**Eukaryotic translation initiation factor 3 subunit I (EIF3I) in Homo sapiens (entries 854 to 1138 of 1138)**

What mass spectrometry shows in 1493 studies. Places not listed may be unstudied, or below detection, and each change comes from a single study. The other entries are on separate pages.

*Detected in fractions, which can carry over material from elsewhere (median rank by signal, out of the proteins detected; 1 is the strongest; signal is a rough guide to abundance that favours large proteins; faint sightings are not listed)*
engineered vascular tissue, ECM-enriched extract (guanidine)  rank 470 of 7800 (1 study)
HEK293 cells, polysome fractions 9-10  rank 280 of 2900 (1 study)
MDA-MB-231 cells, membranes  rank 350 of 4300 (1 study)
Jurkat cells, nucleus  rank 240 of 1900 (1 study)
HCT116 cells, cytoplasm  rank 300 of 3000 (2 studies, 290 to 300)
THP-1 macrophages, culture medium  rank 110 of 430 (1 study)
Huh7 cells, polysomes  rank 180 of 1100 (1 study)
HEK293 cells, soluble fraction  rank 370 of 4300 (1 study)
fibroblasts, organelles  rank 480 of 6700 (1 study)
fibroblasts, organelles (Homo sapiens with Murine respirovirus)  rank 480 of 6700 (1 study)
MIA PaCa-2 cells, membranes  rank 280 of 2300 (1 study)
PC-3 cells, extracellular vesicles  rank 350 of 3600 (1 study)
MHCCLM3 cells, extracellular vesicles  rank 230 of 1500 (1 study)
HUVEC, culture medium  rank 340 of 3100 (1 study)
LNCaP cells, extracellular vesicles  rank 390 of 3800 (1 study)
fibroblasts, cytosol  rank 490 of 6100 (1 study)
AC16 cells, extracellular vesicles  rank 280 of 2000 (1 study)
C-33 A cells, cytoplasm  rank 300 of 2300 (1 study)
fibroblasts, cytosol (Homo sapiens with Murine respirovirus)  rank 490 of 5900 (1 study)
T-47D cells, extracellular vesicles  rank 170 of 690 (1 study)
MCF-7 cells, extracellular vesicles  rank 320 of 2400 (2 studies, 260 to 390)
kidney organoids, cellular fraction  rank 430 of 4100 (1 study)
HEK293 cells, extracellular vesicles  rank 190 of 770 (1 study)
MHCC97L cells, extracellular vesicles  rank 260 of 1500 (1 study)
rhabdomyosarcoma cells, membranes  rank 460 of 4500 (1 study)
HCT116 cells, extracellular vesicles  rank 300 of 1800 (1 study)
BEAS-2B cells, cytoplasm  rank 430 of 3800 (1 study)
MIA PaCa-2 cells, soluble fraction  rank 320 of 2000 (1 study)
BxPC-3 cells, culture medium  rank 370 of 2600 (1 study)
MIHA cells, extracellular vesicles  rank 310 of 1800 (1 study)
MDA-MB-231 cells, extracellular vesicles  rank 330 of 1900 (2 studies, 250 to 410)
HEK293 cells, nucleoplasm  rank 470 of 3700 (2 studies, 350 to 580)
virions (Zaire ebolavirus with Homo sapiens)  rank 460 of 3300 (1 study)
SW480 cells, extracellular vesicles  rank 360 of 2000 (1 study)
IMR-90 cells, insoluble fraction  rank 680 of 7300 (1 study)
K562 cells, lysosomal insoluble fraction  rank 480 of 3600 (1 study)
MEG-01 cells, secretome  rank 390 of 2300 (1 study)
Huh7 cells, cytoplasm  rank 620 of 5700 (1 study)
BJ fibroblasts, protein aggregates  rank 320 of 1500 (1 study)
HEK293 cells, polysome fractions 11-20  rank 400 of 2300 (1 study)
HIPEC cells, extracellular vesicles (Homo sapiens with Human betaherpesvirus 5)  rank 400 of 2300 (1 study)
HCT116 cells, culture medium  rank 410 of 2400 (2 studies, 390 to 430)
A549 cells, nucleus  rank 330 of 1500 (1 study)
Man-13 embryonic stem cells, culture medium  rank 400 of 2300 (1 study)
HEK293T cells, FUS droplets  rank 410 of 2400 (1 study)
HEK293 cells, culture medium  rank 420 of 2500 (1 study)
OE21 cells, culture medium  rank 290 of 1200 (1 study)
BEAS-2B cells, nucleus  rank 510 of 3600 (1 study)
apoptotic bodies, extracellular vesicles  rank 410 of 2200 (1 study)
H1975 cells, culture medium  rank 300 of 1200 (1 study)
HIPEC cells, extracellular vesicles  rank 410 of 2200 (1 study)
KG-1a cells, SMA-resistant membranes  rank 450 of 2700 (1 study)
HEK293 cells, Sarkosyl-soluble fraction  rank 510 of 3300 (1 study)
MDA-MB-231 cells, cytosol  rank 570 of 4200 (1 study)
HUVEC, extracellular matrix deposit  rank 360 of 1700 (1 study)
engineered vascular tissue, soluble extract  rank 800 of 8100 (1 study)
MDA-MB-468 cells, culture medium  rank 440 of 2400 (1 study)
HEK293T cells, gel filtration complex fractions  rank 350 of 1500 (1 study)
LS1034 cells, culture medium  rank 680 of 5700 (1 study)
breast fibroblasts, extracellular vesicles  rank 390 of 1900 (1 study)
U937 cells, culture medium  rank 420 of 2100 (1 study)
HBEC34-KT cells, culture medium  rank 650 of 5000 (1 study)
NGP cells, plasma membrane  rank 680 of 5500 (1 study)
ASC52telo cells, extracellular vesicles  rank 570 of 3700 (1 study)
U2OS cells, mitochondria-enriched membranes  rank 580 of 3900 (1 study)
HEK293T cells, extracellular vesicles  rank 460 of 2300 (4 studies, 340 to 970)
pancreatic ductal adenocarcinoma cells, secretome  rank 540 of 3100 (1 study)
MIA PaCa-2 cells, culture medium  rank 490 of 2600 (2 studies, 460 to 530)
HS-5 cells, culture medium  rank 420 of 1900 (1 study)
SH-SY5Y cells, extracellular neuromelanin-like granules  rank 420 of 1900 (1 study)
H1299 cells, nuclear inclusions  rank 570 of 3300 (1 study)
HEK293 cells, nucleus  rank 340 of 1200 (1 study)
MDA-MB-231 cells, nucleus  rank 670 of 4600 (1 study)
HCT116 cells, nucleus  rank 590 of 3500 (3 studies, 470 to 1200)
kidney organoids, extracellular matrix  rank 600 of 3500 (1 study)
breast adipose tissue, extracellular vesicles  rank 480 of 2300 (1 study)
COLO 205 cells, extracellular vesicles  rank 470 of 2100 (1 study)
RPMI 8226 cells, cell surface  rank 530 of 2600 (2 studies, 480 to 590)
SUIT-2 cells, culture medium  rank 450 of 1900 (1 study)
THP-1 cells, culture medium  rank 460 of 2000 (1 study)
iPSC-derived astrocytes, extracellular vesicles (Homo sapiens with JC polyomavirus)  rank 630 of 3600 (1 study)
HCT116 cells, membranes  rank 650 of 3800 (1 study)
Jurkat cells, extracellular vesicles  rank 600 of 3100 (2 studies, 450 to 740)
AMO-1 cells, cell surface  rank 550 of 2600 (3 studies, 550 to 930)
PANC-1 cells, culture medium  rank 580 of 2800 (1 study)
pancreatic cancer cell lines, cell surface  rank 650 of 3600 (1 study)
glioblastoma cells, culture medium  rank 540 of 2400 (1 study)
primary NK cells, extracellular vesicles  rank 460 of 1700 (1 study)
BV-173 cells, cell surface  rank 560 of 2500 (1 study)
MDA-MB-231 cells, sheddome supernatant  rank 500 of 2100 (1 study)
HNSCC cell lines, culture medium  rank 610 of 3000 (1 study)
SW480 cells, culture medium  rank 680 of 3700 (2 studies, 540 to 810)
induced pluripotent stem cells, culture medium  rank 450 of 1600 (1 study)
LoVo cells, extracellular vesicles  rank 500 of 2000 (1 study)
KE-37 cells, centrosomes  rank 630 of 3000 (1 study)
virions (Human betaherpesvirus 5 with Homo sapiens)  rank 490 of 1800 (1 study)
HT-29 cells, extracellular vesicles  rank 560 of 2300 (1 study)
MDA-MB-231 cells, culture medium  rank 630 of 2800 (2 studies, 500 to 760)
HEK293T cells, culture medium  rank 460 of 1600 (1 study)
L363 cells, cell surface  rank 650 of 3000 (1 study)
fibroblasts, nucleus (Homo sapiens with Murine respirovirus)  rank 980 of 6600 (1 study)
iPSC-derived motor neurons, synaptosomes  rank 690 of 3300 (1 study)
NCI-H358 cells in decellularized lung scaffold, extracellular matrix extract (Homo sapiens with Rattus norvegicus)  rank 660 of 3000 (1 study)
fibroblasts, nucleus  rank 990 of 6600 (1 study)
foreskin fibroblasts, cytoplasm  rank 940 of 5900 (1 study)
iPSC-derived astrocytes, extracellular vesicles  rank 740 of 3600 (1 study)
myotubes, culture medium  rank 620 of 2500 (1 study)
fetal cortex cerebroids, cellular CHAPS-soluble fraction  rank 650 of 2700 (1 study)
MDS-L cells, nucleus  rank 610 of 2400 (1 study)
LAPC-4 cells, extracellular vesicles  rank 960 of 5600 (1 study)
lung cancer cell lines, culture medium  rank 820 of 4100 (1 study)
dental pulp stem cells, culture medium  rank 630 of 2300 (1 study)
fetal cortex cerebroids, insoluble extracellular matrix fraction  rank 660 of 2500 (1 study)
colorectal cancer organoids, culture medium  rank 800 of 3700 (1 study)
neuroblastoma xenograft, plasma membrane  rank 870 of 4300 (1 study)
HT-29 cells, culture medium  rank 630 of 2200 (1 study)
vascular smooth muscle cells, extracellular vesicles  rank 840 of 3900 (1 study)
HEK293F cells, microsomes  rank 800 of 3500 (1 study)
retina, lysis buffer extract  rank 910 of 4400 (1 study)
HCT116 cells, mitochondria  rank 720 of 2700 (1 study)
brain microvascular endothelial cells, extracellular vesicles  rank 740 of 2900 (1 study)
ARH-77 cells, cell surface  rank 690 of 2500 (1 study)
pancreatic cancer cell lines, culture medium  rank 910 of 4100 (1 study)
iPSC-derived cortical neurons, insoluble fraction  rank 810 of 3200 (1 study)
A549 cells, culture medium  rank 770 of 2900 (2 studies, 310 to 1200)
colorectal cancer cell lines, culture medium  rank 920 of 4100 (1 study)
umbilical vein endothelial cells, mitochondria (Homo sapiens with Acinetobacter baumannii)  rank 750 of 2600 (1 study)
cancer-associated fibroblasts, culture medium  rank 960 of 4100 (1 study)
K562 cells, lysosomes  rank 920 of 3700 (1 study)
SH-SY5Y cells, plasma membrane  rank 1000 of 4600 (1 study)
16HBE14o- cells, microvesicles  rank 930 of 3800 (1 study)
EBV B lymphoblastoid cells, cell surface  rank 800 of 2700 (1 study)
HEK293F cells, nucleus  rank 1100 of 5100 (1 study)
HEK293 cells, chromatin  rank 1100 of 4500 (1 study)
iPSC-derived cardiac fibroblast matrix, decellularized extracellular matrix  rank 1200 of 5700 (1 study)
MM.1S cells, cell surface  rank 870 of 2900 (1 study)
spinal cord, synaptoneurosomes  rank 1300 of 5500 (1 study)
liver, microsomes  rank 1100 of 3800 (1 study)
metastatic melanoma tissue, extracellular vesicles  rank 1400 of 6000 (1 study)
IMR-5 cells, plasma membrane  rank 1200 of 4500 (1 study)
naive pluripotent stem cells, chromatin  rank 1400 of 5600 (1 study)
SK-N-AS cells, plasma membrane  rank 1200 of 4400 (1 study)
HEK293 cells, mitochondria  rank 1800 of 7000 (2 studies, 1700 to 1800)
glioblastoma cells, mitochondria-associated membranes  rank 2200 of 7500 (1 study)

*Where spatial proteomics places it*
cytoplasm  MRC-5 cells, fibroblasts, HCT116 cells

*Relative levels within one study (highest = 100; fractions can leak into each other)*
induced pluripotent stem cells 100, neural progenitor cells 68, cortical neurons 42
UT-7 cells 100, EOL-1 cells 88, U-937 cells 82, NB4 cells 79, down to ME-1 cells 42
JHOC-5 cells 100, OVSAHO cells 78, ES-2 cells 73, NIH:OVCAR-3 cells 58, down to KURAMOCHI cells 38
fractions of neural stem cells: cytosol 100, whole 90, nucleus 25
fractions of HEK293T cells: whole 100, microsomes 87, REEP5-positive ER membrane vesicles 41
fractions of HEK293T cells: whole 100, microsomes 84, SEC61b-positive ER membrane vesicles 33
fractions of MDA-MB-231 cells: small extracellular vesicles 100, blebbisomes 63, motile vesicles 48, large extracellular vesicles 34

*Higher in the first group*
primary B cells isolated from human peripheral blood and cultured | EBV infection (2 days) vs uninfected | 1.5-fold (n=3)
primary B cells isolated from human peripheral blood and cultured | EBV infection (4 days) vs uninfected | 1.4-fold (n=3)
primary B cells isolated from human peripheral blood and cultured | EBV infection (7 days) vs uninfected | 1.4-fold (n=3)
crude chromatin fraction of human HEK293 cells | heat shock vs control | 1.7-fold (n=3)
crude chromatin fraction of human HEK293 cells | heat shock followed by recovery vs control | 1.6-fold (n=3)
urea-soluble insoluble fraction of human HEK293 cells transfected with huntingtin exon 1 constructs | Httex1 72Q-GFP vs GFP alone | 2.6-fold (n=3)
human HEK293T cells | MG132 vs DMSO in complete medium | 1.6-fold (n=4)
human HEK293T cells | MG132 vs DMSO in cysteine-free medium | 2.2-fold (n=4)
immature hepatocytes (day 16 of differentiation) derived from human embryonic stem cells | HNF4A DNA-binding domain deletion vs wild type, at day 16 | 1.6-fold (n=4)
small extracellular vesicles from the supernatant of human iPSC-derived astrocytes | TNFα and IL-1β stimulation (14 days) vs unstimulated | 1.6-fold (n=5)
formalin-fixed paraffin-embedded liver tissue from patients with hepatocellular carcinoma | lymphocyte-rich hepatocellular carcinoma vs adjacent normal tissue | 2.5-fold (n=13)
RIPA-insoluble protein fraction of human liver tissue | severe alcohol-related hepatitis vs alcohol-related cirrhosis | 1.6-fold (n=11)
human induced pluripotent stem cell-derived retinal pigment epithelium monolayers | 12 h after enzymatic dissociation vs undissociated monolayer | 1.3-fold (n=3)
human induced pluripotent stem cell-derived retinal pigment epithelium monolayers | 48 h after enzymatic dissociation vs undissociated monolayer | 1.5-fold (n=3)

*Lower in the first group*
cortical neurons differentiated from human induced pluripotent stem cells vs neural progenitor cells differentiated from human induced pluripotent stem cells | neurons vs neural progenitor cells | 1.7-fold (n=6)
10-week cortical organoids differentiated from human induced pluripotent stem cells vs human induced pluripotent stem cells (UCLiOO017-A-1 line) | cortical organoids (IDMA medium) vs undifferentiated iPSCs | 3.1-fold (n=3)
10-week cortical organoids differentiated from human induced pluripotent stem cells vs human induced pluripotent stem cells (UCLiOO017-A-1 line) | cortical organoids (BrainPhys medium) vs undifferentiated iPSCs | 3.4-fold (n=3)
cultured human cells | STM METTL3 inhibitor vs DMSO | 1.4-fold (n=4)
human neocortex-derived neuroepithelial stem cell cultures | 30 days of differentiation vs undifferentiated stem cells | 1.9-fold (n=3)
human neocortex-derived neuroepithelial stem cell cultures | 60 days of differentiation vs undifferentiated stem cells | 1.8-fold (n=3)
human neocortex-derived neuroepithelial stem cell cultures | 90 days of differentiation vs undifferentiated stem cells | 1.9-fold (n=3)
human neocortex-derived neuroepithelial stem cell cultures | 120 days of differentiation vs undifferentiated stem cells | 1.8-fold (n=2)
microdissected parenchymal regions of pancreas from pancreatic ductal adenocarcinoma patients | neoplastic parenchyma vs histologically healthy acinar parenchyma | 2.4-fold (n=9)
nuclear fraction of primary human foreskin fibroblasts | HSV-1 RF (3 h) vs mock | 1.5-fold (n=3)
human hematopoietic stem cells cultured ex vivo | day 11 vs day 7 of culture | 2.5-fold (n=4)
human induced pluripotent stem cells undergoing hepatogenic differentiation | day 12 of hepatogenic differentiation vs day 0 undifferentiated | 2.1-fold (n=4)
human induced pluripotent stem cells undergoing hepatogenic differentiation | day 12 of HC3X differentiation vs day 0 undifferentiated | 2.4-fold (n=4)
human induced pluripotent stem cells undergoing hepatogenic differentiation | day 20 of HC3X differentiation vs day 0 undifferentiated | 2.7-fold (n=4)
polysomes isolated from human Huh7 cells | poliovirus (4 h) vs mock | 1.7-fold (n=3)
human imBMEP-A immortalized bone marrow erythroid progenitor cells | day 7 vs day 0 of differentiation | 1.9-fold (n=8)
induced hepatocytes differentiated from human iPSCs in culture vs human induced pluripotent stem cells | induced hepatocytes vs iPSCs, both control | 1.7-fold (n=5)
human hiPSC-derived Ngn2-induced neurons vs human hiPSCs | Ngn2-induced neurons (18 days) vs hiPSCs | 3.1-fold (n=2)
H9 human embryonic stem cells differentiating into induced neurons by NGN2 induction | day 2 vs day 0 of neuronal differentiation | 1.4-fold (n=2)
H9 human embryonic stem cells differentiating into induced neurons by NGN2 induction | day 4 vs day 0 of neuronal differentiation | 1.6-fold (n=2)
H9 human embryonic stem cells differentiating into induced neurons by NGN2 induction | day 6 vs day 0 of neuronal differentiation | 1.8-fold (n=2)
H9 human embryonic stem cells differentiating into induced neurons by NGN2 induction | day 8 vs day 0 of neuronal differentiation | 2.3-fold (n=2); this study has 2 more such comparisons
human iPSC-derived NGN2-induced glial-free excitatory neurons (igNeurons) differentiated from iPSCs | 9 days of differentiation vs undifferentiated iPSCs | 2.1-fold (n=3)
human iPSC-derived NGN2-induced glial-free excitatory neurons (igNeurons) differentiated from iPSCs | day 40 neurons vs undifferentiated iPSCs | 2.7-fold (n=3)
human iPSC-derived cells carrying doxycycline-inducible NGN2, cultured feeder-free | day 7 of neuronal induction vs undifferentiated iPSCs | 1.7-fold (n=3)
human iPSC-derived cells carrying doxycycline-inducible NGN2, cultured feeder-free | day 14 of neuronal induction vs undifferentiated iPSCs | 1.9-fold (n=3)
decellularized extracellular matrix deposited by iPSC-derived cardiac fibroblasts | pro-fibrotic conditions (no bFGF, higher seeding density) vs control (bFGF) | 2.1-fold (n=3)
human iPSC-derived cardiomyocytes | day 60 vs day 5 of maturation, wild type | 1.9-fold (n=3)
human KOLF2.1J iPSCs differentiated into neurons in culture | day 7 of neuronal differentiation vs undifferentiated iPSCs | 2.1-fold (n=5)
human KOLF2.1J iPSCs differentiated into neurons in culture | day 10 of neuronal differentiation vs undifferentiated iPSCs | 2.2-fold (n=5)
human KOLF2.1J iPSCs differentiated into neurons in culture | day 14 of neuronal differentiation vs undifferentiated iPSCs | 3.3-fold (n=5)
human KOLF2.1J iPSCs differentiated into neurons in culture | day 21 of neuronal differentiation vs undifferentiated iPSCs | 3-fold (n=5)
human KOLF2.1J iPSCs differentiated into neurons in culture | day 28 of neuronal differentiation vs undifferentiated iPSCs | 3.2-fold (n=5)
human NGN3-inducible iPSC-derived neurons (NGN3m line) differentiated in culture | day 5 vs day 0 of doxycycline-induced NGN3 differentiation | 1.5-fold (n=3)
human NGN3-inducible iPSC-derived neurons (NGN3m line) differentiated in culture | day 5 vs day 3 of doxycycline-induced NGN3 differentiation | 1.7-fold (n=3)
human Ff-I01 iPSCs differentiated into hepatocyte-like cells in 2D culture | day 7 of differentiation vs day 0 iPSCs | 1.5-fold (n=3)
human Ff-I01 iPSCs differentiated into hepatocyte-like cells in 2D culture | day 9 of differentiation vs day 0 iPSCs | 1.5-fold (n=3)
human Ff-I01 iPSCs differentiated into hepatocyte-like cells in 2D culture | day 11 of differentiation vs day 0 iPSCs | 1.8-fold (n=3)
human Ff-I01 iPSCs differentiated into hepatocyte-like cells in 2D culture | day 13 of differentiation vs day 0 iPSCs | 1.9-fold (n=3); this study has 2 more such comparisons
human K562 cells with SNORD127 gene inactivated | PMA vs untreated, in SNORD127-inactivated cells | 1.7-fold (n=3)
human LUHMES cells differentiated towards neurons in culture | day 15 of differentiation vs day 0, wild type | 1.8-fold (n=3)
surgically resected lung tissue from lung adenocarcinoma patients | lung adenocarcinoma vs matched adjacent normal lung | 9.2-fold (n=22)
human MDA-MB-231 breast cancer cells | palbociclib (7 days) vs DMSO, in serum-containing medium | 1.7-fold (n=2)
human MDA-MB-231 breast cancer cells | palbociclib (7 days) vs DMSO, serum-free medium for the last 24 h | 1.3-fold (n=3)
formalin-fixed paraffin-embedded pancreas tissue from people | pancreatic ductal adenocarcinoma vs normal | 1.6-fold (n=9)
single human PC3 prostate cancer cells | cisplatin-induced drug-resistant cells vs parental | 3.2-fold (n=72)
human ReNcell neural stem cells differentiated into neurons | day 3 vs day 0 of neuronal induction, 2D culture | 1.5-fold (n=2)
human ReNcell neural stem cells differentiated into neurons | day 8 vs day 0 of neuronal induction, 2D culture | 1.7-fold (n=2)
human ReNcell neural stem cells differentiated into neurons | day 18 vs day 0 of neuronal induction, 2D culture | 1.8-fold (n=2)
human SH-SY5Y neuroblastoma cells | differentiated vs undifferentiated, wild type | 1.8-fold (n=3)
human SH-SY5Y neuroblastoma cells | retinoic acid in 10% FBS for 6 days vs undifferentiated | 2.2-fold (n=3)
human SH-SY5Y neuroblastoma cells | retinoic acid then retinoic acid plus TPA in 10% FBS for 6 days vs undifferentiated | 1.9-fold (n=3)
human SH-SY5Y neuroblastoma cells | retinoic acid in 3% FBS for 6 days vs undifferentiated | 2-fold (n=3)
human SH-SY5Y neuroblastoma cells | retinoic acid then retinoic acid plus TPA in 3% FBS for 6 days vs undifferentiated | 1.5-fold (n=3)
chromatin fraction of human U2OS cells | H2O2 (60 min) vs untreated | 1.5-fold (n=4)

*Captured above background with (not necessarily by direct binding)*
co-immunoprecipitations from human A549-ACE2 cells | anti-SND1 pull-down vs IgG, SARS-CoV-2 infected cells | 2.3-fold (n=2)
immunoprecipitates from human chronic lymphocytic leukemia cells vs immunoprecipitates from human B-cell lysates | TCL1A antibody pull-down vs IgG isotype control | 4.7-fold (n=3)
affinity purifications from human cells expressing SARS-CoV-2 Nsp1 | Nsp1 pull-down vs control pull-down | 54-fold (n=3)
streptavidin pull-downs from human cells expressing miniTurbo-OPTN-GFP | biotin labeling vs no biotin, both after bafilomycin A1 pretreatment | 5.9-fold (n=4)
His-tag pull-downs from cultured human cells | His-VAPA pull-down vs His-GFP alone | 5.3-fold (n=4)
streptavidin bead pull-downs from lysates of differentiated human KM571 muscle cells | tcDNA TSB-C1 pull-down vs beads alone | 6.5-fold (n=3)
streptavidin bead pull-downs from lysates of differentiated human KM571 muscle cells | tcDNA TSB-T3 pull-down vs beads alone | 9.4-fold (n=3)
anti-FLAG pull-downs from human DU145 cells | SpCas9-Flag pull-down vs negative control pull-down | 5.1-fold (n=3)
lncRNA RAP-MS pull-downs from human foreskin fibroblasts lytically infected with HCMV Toledo | RNA1.2 sense probe vs antisense probe | quantified only in RNA1.2 sense (n=2)
immunoprecipitates from DSP-crosslinked human HCT116 cells | anti-Protrudin immunoprecipitation vs no-antibody control | 2.8-fold (n=3)
Strep-Tactin pull-downs from human HEK293 Flp-In T-REx cells stably expressing Strep-HA tagged bait proteins | PP1alpha pull-down vs GFP alone | 2.3-fold (n=3)
affinity enrichments from human HEK293 cell extracts | pS65-NEDD8 bait vs empty beads | 4.5-fold (n=3)
affinity enrichments from human HEK293 cell extracts | pS65-ubiquitin bait vs empty beads | 3.9-fold (n=3)
StrepTactin pull-downs from human HEK293 Flp-In T-REx cells | wild-type FUBI-eS30-StHA pull-down vs HASt-GFP pull-down | 5.8-fold (n=3)
anti-GFP pull-downs from human HEK293 cells infected with ASFV | GFP-MGF360-21R pull-down vs GFP alone | 2.1-fold (n=3)
streptavidin pull-downs of probe-labelled HEK293 cell lysate | alkyne probe ABP816 pull-down vs DMSO | quantified only in Probe ABP816 (n=3)
acyl-biotin exchange streptavidin pull-downs from human HEK293 cells | hydroxylamine-treated (S-palmitoylated protein enrichment) vs no hydroxylamine control | 9.1-fold (n=4)
pull-downs from the cytoplasmic fraction of DSP-crosslinked human HEK293-F cells | anti-CCT3 IP vs mock IgG IP, cytoplasmic fraction | 2.5-fold (n=4)
anti-GFP co-IPs from human HEK293T cells expressing eGFP-tagged proteins | wild-type eGFP-FUS co-IP vs FLAG-eGFP control co-IP | quantified only in WT FUS (n=3)
StrepII pull-downs from human HEK293T cells | StrepII-GIGYF2 pull-down vs mock transfection beads | 7.2-fold (n=3)
StrepII pull-downs from human HEK293T cells | StrepII-GIGYF2 pull-down with RNase A vs mock transfection beads | 12-fold (n=3)
StrepII pull-downs from human HEK293T cells | StrepII-GIGYF2 pull-down from spliceostatin A-treated cells vs mock transfection beads | 7-fold (n=3)
human 293T cells expressing APEX2 alone or APEX2-tagged ER exit site components | APEX2-SEC12 vs APEX2 alone, in TECPR2 mutant cells | 4-fold (n=4)
human 293T cells expressing APEX2 alone or APEX2-tagged ER exit site components | APEX2-SEC13 vs APEX2 alone, in TECPR2 mutant cells | 6.3-fold (n=4)
human 293T cells expressing APEX2 alone or APEX2-tagged ER exit site components | APEX2-SEC16A vs APEX2 alone, in TECPR2 mutant cells | 9.1-fold (n=4)
human 293T cells expressing APEX2 alone or APEX2-tagged ER exit site components | APEX2-SEC23A vs APEX2 alone, in TECPR2 mutant cells | 6.8-fold (n=4); this study has 3 more such comparisons
anti-HA pull-downs from human HEK293T cells transiently expressing HA-tagged proteins | HA-PRRC2B long pull-down vs HA-mCherry control | 69-fold (n=4)
anti-HA pull-downs from human HEK293T cells transiently expressing HA-tagged proteins | HA-PRRC2B short pull-down vs HA-mCherry control | 31-fold (n=4)
streptavidin pull-downs from methanol-fixed human HEK293T cells expressing profilin 1 variants, labelled in trans with antibody-APEX2 | SunTag-tagged PFN1 C71G vs untagged PFN1 C71G | 4.4-fold (n=3)
anti-FLAG pull-downs from human HEK293T cells expressing dCas9 and a CXCR4-targeting gRNA | MCP-VIRF2-HSF1 pull-down vs unfused MCP pull-down | 2-fold (n=4)
anti-FLAG pull-downs from human HEK293T cells expressing dCas9 and a CXCR4-targeting gRNA | MCP-MLLx3-HSF1 pull-down vs unfused MCP pull-down | 2.4-fold (n=4)
anti-FLAG pull-downs from human HEK293T cells expressing dCas9 and a CXCR4-targeting gRNA | MCP-HSF1-BEL1 pull-down vs unfused MCP pull-down | 2.3-fold (n=4)
anti-FLAG pull-downs from human HEK293T cells expressing dCas9 and a CXCR4-targeting gRNA | MCP-BEL1-VP16x2 pull-down vs unfused MCP pull-down | 2.3-fold (n=4); this study has 3 more such comparisons
native mononucleosome chromatin immunoprecipitates from human HEK293T cells | VPS72 antibody IP vs GFP antibody IP | 6.2-fold (n=2)
anti-GFP pull-downs from human HEK293T cells transfected with GFP constructs | BBS6-GFP pull-down vs GFP alone | 2-fold (n=4)
GFP-Trap pull-downs from human hTERT-RPE1 cells stably expressing GFP-WDFY2 vs GFP-Trap pull-downs from human hTERT-RPE1 cells stably expressing GFP | GFP-WDFY2 pull-down vs GFP alone | quantified only in GFP-WDFY2 (n=3)
anti-Migfilin or control IgG immunoprecipitates from human KP4 pancreatic cancer cells | anti-Migfilin pull-down vs control IgG pull-down | quantified only in Migfilin IP (n=3)
RIME pull-downs from human OCI-Ly7 lymphoma cells | anti-PCGF6 pull-down vs rabbit IgG, DMSO-treated cells | 2.2-fold (n=4)
StrepTactin pull-downs from in vitro translation reactions in rabbit reticulocyte lysate | TwinStrep-CCT1 pull-down vs mock translation | quantified only in CCT1 bait (n=3)
streptavidin pull-downs from human SH-SY5Y cells stably expressing myc-APEX2-CCNF | APEX2-CCNF biotinylation with biotin-phenol vs without biotin-phenol | 6.2-fold (n=3)
nucleic acid affinity pull-downs from lysates of human THP-1 cells | 5' cap0 dsRNA vs 5' hydroxyl dsRNA | 44-fold (n=4)

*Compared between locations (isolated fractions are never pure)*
Homo sapiens | embryonal carcinoma cells vs foreskin fibroblasts | 1.5-fold higher (n=3)
Homo sapiens CD4+ T cells | nucleus vs cytosol, resting cells | 3.8-fold lower (n=3)
Homo sapiens CD4+ T cells | membrane/organelle fraction vs cytosol, resting cells | 2.9-fold lower (n=3)
conditioned medium of human DiFi colorectal cancer cells | supermeres vs extracellular vesicle pellet, 2D culture | 2.5-fold lower (n=3)
conditioned medium of human DiFi colorectal cancer cells | supermeres vs extracellular vesicle pellet, 3D culture | 6-fold lower (n=3)
Homo sapiens foreskin fibroblasts | nuclear vs cytoplasmic fraction, mock-infected | 1.7-fold lower (n=3)
Homo sapiens HEK293F cells | nuclear fraction vs cytoplasmic fraction | 3.1-fold lower (n=4)
Homo sapiens | KURAMOCHI vs OVSAHO cells | 2-fold lower (n=6)
Homo sapiens | KURAMOCHI vs NIHOVCAR3 cells | 1.5-fold lower (n=6)
Homo sapiens | liver sinusoidal endothelial cells vs hepatocytes | 2-fold higher (n=3)
Homo sapiens | low-density vs normal-density neutrophils, both from G-CSF-treated donors | 1.8-fold higher (n=6)
Homo sapiens | MCF-7 vs HEK293 cells | 1.8-fold lower (n=3)
extracellular vesicles from human MDA-MB-231 breast cancer cells | MoVes vs small EVs | 2-fold lower (n=3)
human neural stem cells | nucleus vs whole cell input | 3.6-fold lower (n=4)
human neural stem cells | nucleus vs cytosol | 4-fold lower (n=4)
Homo sapiens | stroma vs tumor epithelium | 1.7-fold lower (n=15)
Homo sapiens | PC3 vs 22RV1 cells, both vehicle controls in full medium | 2.3-fold higher (n=2)
human SW480 colorectal cancer cells | small extracellular vesicles vs cell lysate | 2-fold lower (n=3)
human SW480 colorectal cancer cells | large extracellular vesicles vs cell lysate | 2.6-fold lower (n=3)
human SW620 colorectal cancer cells | large extracellular vesicles vs cell lysate | 2.2-fold lower (n=3)

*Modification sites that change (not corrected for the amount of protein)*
K264 ubiquitination (GlyGly-Lys) (Q13347): human A549-ACE2 cells | SARS-CoV-2 infection (24 h) vs mock | 2-fold lower (n=4)
K91 acetylation (Q13347): human JJN3 multiple myeloma cells | KANSL2 knockout vs wild type | 1.4-fold higher (n=4)
S238 phosphorylation (Q13347): human DLD-1 cells | 10% serum (10 min) vs untreated | 1.5-fold higher (n=4)